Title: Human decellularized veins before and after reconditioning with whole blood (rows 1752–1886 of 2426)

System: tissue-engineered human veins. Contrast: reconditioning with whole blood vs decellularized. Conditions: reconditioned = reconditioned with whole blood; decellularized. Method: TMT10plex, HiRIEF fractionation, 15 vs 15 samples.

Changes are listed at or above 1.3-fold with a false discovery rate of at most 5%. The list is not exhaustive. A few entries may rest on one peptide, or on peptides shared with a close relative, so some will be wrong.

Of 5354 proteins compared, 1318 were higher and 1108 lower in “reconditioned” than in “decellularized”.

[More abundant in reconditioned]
gene name	protein id	description	factor	same direction in
CDV3	Q9UKY7	Protein CDV3 homolog	1.7-fold	15/15
APRT	P07741	Adenine phosphoribosyltransferase	1.7-fold	15/15
MCRS1	Q96EZ8	Microspherule protein 1	1.7-fold	8/8
RDH11	Q8TC12	Retinol dehydrogenase 11	1.7-fold	14/15
DNMT1	P26358	DNA (cytosine-5)-methyltransferase 1	1.7-fold	15/15
FNBP1	Q96RU3	Formin-binding protein 1	1.7-fold	8/8
SAMD4A	Q9UPU9	Protein Smaug homolog 1	1.7-fold	15/15
NEDD4L	Q96PU5	E3 ubiquitin-protein ligase NEDD4-like	1.7-fold	14/15
GNAZ	P19086	Guanine nucleotide-binding protein G(z) subunit alpha	1.7-fold	15/15
ILK	Q13418	Scaffold protein ILK	1.7-fold	15/15
HAT1	O14929	Histone acetyltransferase type B catalytic subunit	1.7-fold	14/15
GAL3ST1	Q99999	Galactosylceramide sulfotransferase	1.7-fold	14/15
MTHFD1	P11586	C-1-tetrahydrofolate synthase, cytoplasmic	1.7-fold	15/15
PRUNE1	Q86TP1	Exopolyphosphatase PRUNE1	1.7-fold	15/15
GSPT2	Q8IYD1	Eukaryotic peptide chain release factor GTP-binding subunit ERF3B	1.7-fold	15/15
RFX1	P22670	MHC class II regulatory factor RFX1	1.7-fold	14/15
ITGB1BP1	O14713	Integrin beta-1-binding protein 1	1.7-fold	12/12
GGT7	Q9UJ14	Glutathione hydrolase 7	1.7-fold	11/11
KIN	O60870	DNA/RNA-binding protein KIN17	1.7-fold	14/15
P4HTM	Q9NXG6	Transmembrane prolyl 4-hydroxylase	1.7-fold	15/15
CLTB	P09497	Clathrin light chain B	1.7-fold	15/15
STX7	O15400	Syntaxin-7	1.7-fold	15/15
PSMB8	P28062	Proteasome subunit beta type-8	1.7-fold	11/11
ATPAF2	Q8N5M1	ATP synthase mitochondrial F1 complex assembly factor 2	1.7-fold	8/8
PTPRC	P08575	Receptor-type tyrosine-protein phosphatase C	1.7-fold	14/15
PICK1	Q9NRD5	PRKCA-binding protein	1.7-fold	10/11
KALRN	O60229	Kalirin	1.7-fold	14/15
PRMT5	O14744	Protein arginine N-methyltransferase 5	1.7-fold	15/15
DSG2	Q14126	Desmoglein-2	1.7-fold	8/8
CD151	P48509	CD151 antigen	1.7-fold	14/15
UBXN6	Q9BZV1	UBX domain-containing protein 6	1.7-fold	14/15
ZNF207	O43670	BUB3-interacting and GLEBS motif-containing protein ZNF207	1.7-fold	12/15
HSF1	Q00613	Heat shock factor protein 1	1.7-fold	15/15
ATXN10	Q9UBB4	Ataxin-10	1.7-fold	14/15
GID8	Q9NWU2	Glucose-induced degradation protein 8 homolog	1.7-fold	11/11
MSN	P26038	Moesin	1.7-fold	15/15
VNN1	O95497	Pantetheinase	1.7-fold	13/15
NIPSNAP3A	Q9UFN0	Protein NipSnap homolog 3A	1.7-fold	15/15
LSM4	Q9Y4Z0	U6 snRNA-associated Sm-like protein LSm4	1.7-fold	12/12
PTPRF	P10586	Receptor-type tyrosine-protein phosphatase F	1.7-fold	15/15
PLA2G7	Q13093	Platelet-activating factor acetylhydrolase	1.7-fold	15/15
MTA3	Q9BTC8	Metastasis-associated protein MTA3	1.7-fold	8/8
BTK	Q06187	Tyrosine-protein kinase BTK	1.7-fold	15/15
CLIP2	Q9UDT6	CAP-Gly domain-containing linker protein 2	1.7-fold	11/12
RING1	Q06587	E3 ubiquitin-protein ligase RING1	1.7-fold	15/15
ZSWIM8	A7E2V4	Zinc finger SWIM domain-containing protein 8	1.7-fold	14/15
TMEM260	Q9NX78	Protein O-mannosyl-transferase TMEM260	1.7-fold	11/11
TPPP3	Q9BW30	Tubulin polymerization-promoting protein family member 3	1.7-fold	12/15
SDC3	O75056	Syndecan-3	1.7-fold	11/11
ARG1	P05089	Arginase-1	1.7-fold	15/15
PDAP1	Q13442	28 kDa heat- and acid-stable phosphoprotein	1.7-fold	8/8
HYI	Q5T013	Putative hydroxypyruvate isomerase	1.7-fold	15/15
DAGLB	Q8NCG7	Diacylglycerol lipase-beta	1.7-fold	15/15
PPIE	Q9UNP9	Peptidyl-prolyl cis-trans isomerase E	1.7-fold	15/15
RNF123	Q5XPI4	E3 ubiquitin-protein ligase RNF123	1.7-fold	15/15
CD226	Q15762	CD226 antigen	1.7-fold	15/15
XRCC6	P12956	X-ray repair cross-complementing protein 6	1.7-fold	15/15
POLR3B	Q9NW08	DNA-directed RNA polymerase III subunit RPC2	1.7-fold	11/15
LGALSL	Q3ZCW2	Galectin-related protein	1.7-fold	15/15
EXOSC3	Q9NQT5	Exosome complex component RRP40	1.7-fold	12/12
HSP90B1	P14625	Endoplasmin	1.6-fold	15/15
SCCPDH	Q8NBX0	Saccharopine dehydrogenase-like oxidoreductase	1.6-fold	10/11
STXBP5	Q5T5C0	Syntaxin-binding protein 5	1.6-fold	14/15
TTC21B	Q7Z4L5	Tetratricopeptide repeat protein 21B	1.6-fold	8/8
PRPF3	O43395	U4/U6 small nuclear ribonucleoprotein Prp3	1.6-fold	14/15
NUDCD2	Q8WVJ2	NudC domain-containing protein 2	1.6-fold	9/11
OSTF1	Q92882	Osteoclast-stimulating factor 1	1.6-fold	13/15

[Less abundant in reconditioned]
symbol	protein id	protein	factor	same direction in
GLT8D1	Q68CQ7	Glycosyltransferase 8 domain-containing protein 1	1.4-fold	13/15
DDX39B	Q13838	Spliceosome RNA helicase DDX39B	1.4-fold	13/15
WDR82	Q6UXN9	WD repeat-containing protein 82	1.4-fold	15/15
NOP58	Q9Y2X3	Nucleolar protein 58	1.4-fold	15/15
CPSF7	Q8N684	Cleavage and polyadenylation specificity factor subunit 7	1.4-fold	15/15
PRPF38A	Q8NAV1	Pre-mRNA-splicing factor 38A	1.4-fold	12/15
GMEB2	Q9UKD1	Glucocorticoid modulatory element-binding protein 2	1.4-fold	15/15
TIMM13	Q9Y5L4	Mitochondrial import inner membrane translocase subunit Tim13	1.4-fold	8/11
PIK3CA	P42336	Phosphatidylinositol 4,5-bisphosphate 3-kinase catalytic subunit alpha isoform	1.4-fold	14/15
FAM98A	Q8NCA5	Protein FAM98A	1.4-fold	14/15
FERMT2	Q96AC1	Fermitin family homolog 2	1.4-fold	14/15
SHMT2	P34897	Serine hydroxymethyltransferase, mitochondrial	1.4-fold	15/15
MLX	Q9UH92	Max-like protein X	1.4-fold	14/15
PCID2	Q5JVF3	PCI domain-containing protein 2	1.4-fold	11/15
NOMO1	Q15155	BOS complex subunit NOMO1	1.4-fold	15/15
RWDD1	Q9H446	RWD domain-containing protein 1	1.4-fold	15/15
GNAI3	P08754	Guanine nucleotide-binding protein G(i) subunit alpha-3	1.4-fold	15/15
MYO1B	O43795	Unconventional myosin-Ib	1.4-fold	15/15
ATL2	Q8NHH9	Atlastin-2	1.4-fold	15/15
AFG3L2	Q9Y4W6	Mitochondrial inner membrane m-AAA protease component AFG3L2	1.4-fold	15/15
LRRK1	Q38SD2	Leucine-rich repeat serine/threonine-protein kinase 1	1.4-fold	11/11
MON2	Q7Z3U7	Protein MON2 homolog	1.4-fold	15/15
TRAPPC6B	Q86SZ2	Trafficking protein particle complex subunit 6B	1.4-fold	10/11
CARD19	Q96LW7	Caspase recruitment domain-containing protein 19	1.4-fold	14/15
BANF1	O75531	Barrier-to-autointegration factor	1.4-fold	15/15
RIN1	Q13671	Ras and Rab interactor 1	1.4-fold	11/11
TRAPPC2	P0DI81	Trafficking protein particle complex subunit 2	1.4-fold	9/11
RFTN1	Q14699	Raftlin	1.4-fold	13/15
ANXA6	P08133	Annexin A6	1.4-fold	15/15
ARAP3	Q8WWN8	Arf-GAP with Rho-GAP domain, ANK repeat and PH domain-containing protein 3	1.4-fold	12/15
CTNNBL1	Q8WYA6	Beta-catenin-like protein 1	1.4-fold	14/15
USP10	Q14694	Ubiquitin carboxyl-terminal hydrolase 10	1.4-fold	15/15
SRP54	P61011	Signal recognition particle subunit SRP54	1.4-fold	14/15
PPP3R1	P63098	Calcineurin subunit B type 1	1.4-fold	15/15
COPA	P53621	Coatomer subunit alpha	1.4-fold	15/15
GLYCTK	Q8IVS8	Glycerate kinase	1.4-fold	6/8
EIF3L	Q9Y262	Eukaryotic translation initiation factor 3 subunit L	1.4-fold	15/15
CWC22	Q9HCG8	Pre-mRNA-splicing factor CWC22 homolog	1.3-fold	15/15
GLMN	Q92990	Glomulin	1.3-fold	14/15
MTMR1	Q13613	Phosphatidylinositol-3-phosphate phosphatase MTMR1	1.3-fold	11/12
POLR2B	P30876	DNA-directed RNA polymerase II subunit RPB2	1.3-fold	15/15
CDKN2AIP	Q9NXV6	CDKN2A-interacting protein	1.3-fold	14/15
TMEM119	Q4V9L6	Transmembrane protein 119	1.3-fold	12/15
EEFSEC	P57772	Selenocysteine-specific elongation factor	1.3-fold	15/15
SMC6	Q96SB8	Structural maintenance of chromosomes protein 6	1.3-fold	10/12
CLIC5	Q9NZA1	Chloride intracellular channel protein 5	1.3-fold	12/15
SEPTIN8	Q92599	Septin-8	1.3-fold	15/15
LRRC31	Q6UY01	Leucine-rich repeat-containing protein 31	1.3-fold	12/15
CCAR2	Q8N163	Cell cycle and apoptosis regulator protein 2	1.3-fold	15/15
ABCC1	P33527	Multidrug resistance-associated protein 1	1.3-fold	15/15
VAMP7	P51809	Vesicle-associated membrane protein 7	1.3-fold	15/15
OXA1L	Q15070	Mitochondrial inner membrane protein OXA1L	1.3-fold	11/15
BBS7	Q8IWZ6	BBSome complex member BBS7	1.3-fold	14/15
DGAT2	Q96PD7	Diacylglycerol O-acyltransferase 2	1.3-fold	14/15
SLC25A13	Q9UJS0	Electrogenic aspartate/glutamate antiporter SLC25A13, mitochondrial	1.3-fold	15/15
NME3	Q13232	Nucleoside diphosphate kinase 3	1.3-fold	13/15
CDC23	Q9UJX2	Cell division cycle protein 23 homolog	1.3-fold	15/15
CPT2	P23786	Carnitine O-palmitoyltransferase 2, mitochondrial	1.3-fold	15/15
PTPRU	Q92729	Receptor-type tyrosine-protein phosphatase U	1.3-fold	14/15
U2AF1L5	P0DN76	Splicing factor U2AF 35 kDa subunit-like protein	1.3-fold	13/15
PTGIS	Q16647	Prostacyclin synthase	1.3-fold	15/15
RAB24	Q969Q5	Ras-related protein Rab-24	1.3-fold	14/15
CAMK2D	Q13557	Calcium/calmodulin-dependent protein kinase type II subunit delta	1.3-fold	15/15
RANBP9	Q96S59	Ran-binding protein 9	1.3-fold	12/15
NIBAN1	Q9BZQ8	Protein Niban 1	1.3-fold	15/15
FGD5	Q6ZNL6	FYVE, RhoGEF and PH domain-containing protein 5	1.3-fold	15/15
ASPH	Q12797	Aspartyl/asparaginyl beta-hydroxylase	1.3-fold	13/15
SEPTIN4	O43236	Septin-4	1.3-fold	14/15